**ppsA (Phosphoenolpyruvate synthase) in Bordetella pertussis [Q7VYB3]**

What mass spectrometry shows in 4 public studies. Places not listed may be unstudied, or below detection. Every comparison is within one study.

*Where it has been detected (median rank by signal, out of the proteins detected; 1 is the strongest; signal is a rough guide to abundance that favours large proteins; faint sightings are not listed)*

- cultured cells [rank 74 of 1500 (4 studies, 23 to 170)]

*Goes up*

- iron-depleted vs iron-replete medium, wild type, in Bordetella pertussis Tohama I cultured in Steiner-Scholte medium: 1.9× (n=4)
- iron-depleted vs iron-replete medium, hfq mutant, in Bordetella pertussis Tohama I cultured in Steiner-Scholte medium: 1.6× (n=4)

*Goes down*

- JN1 rplN 5'-UTR mutant vs wild type, in Bordetella pertussis Tohama I bacterial cells grown in Stainer-Scholte medium: 2.2× (n=3)